PA1926 (YcaO domain-containing protein), Pseudomonas aeruginosa

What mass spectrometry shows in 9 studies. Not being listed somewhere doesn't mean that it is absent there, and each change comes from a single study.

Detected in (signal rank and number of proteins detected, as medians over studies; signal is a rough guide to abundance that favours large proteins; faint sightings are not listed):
  cultured cells (Pseudomonas aeruginosa with Pseudomonas phage WCHPA-P1)	#1300 of 3400 (1 study)
  cultured cells (Pseudomonas aeruginosa with Pseudomonas phage phiKZ)	#1600 of 3000 (2 studies, 1400 to 1800)
  cultured cells	#1800 of 3500 (6 studies, 1300 to 2600)

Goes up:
  Pseudomonas aeruginosa clinical isolate LESB58 grown in cation-adjusted Mueller-Hinton broth; carbenicillin (4 h) vs untreated 4 h control: 1.6-fold (n=4)
  Pseudomonas aeruginosa cultured in LB medium to early stationary phase; oxaborole-resistant mutant 5 vs wild type: quantified only in Mutant 5 (n=4)
  Pseudomonas aeruginosa cultured in LB medium to early stationary phase; oxaborole-resistant mutant 7 vs wild type: quantified only in Mutant 7 (n=4)
  Pseudomonas aeruginosa cultured in LB medium to early stationary phase; oxaborole-resistant mutant 10 vs wild type: quantified only in Mutant 10 (n=4)
  Pseudomonas aeruginosa cultured in LB medium to early stationary phase; oxaborole-resistant mutant 11 vs wild type: quantified only in Mutant 11 (n=4)

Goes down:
  Pseudomonas aeruginosa clinical isolate LESB58 grown in cation-adjusted Mueller-Hinton broth; hydrogen peroxide (2 h) vs untreated 2 h control: 1.7-fold (n=4)